## NCU04905 S-adenosyl-L-methionine-dependent methyltransferase, Neurospora crassa

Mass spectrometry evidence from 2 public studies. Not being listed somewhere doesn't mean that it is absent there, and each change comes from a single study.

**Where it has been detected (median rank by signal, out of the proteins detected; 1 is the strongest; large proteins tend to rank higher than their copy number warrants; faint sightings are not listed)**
  cultured cells  #1100 of 3600 (1 study)
  conidia  #1300 of 3600 (1 study)
  mycelium  #2300 of 3600 (1 study)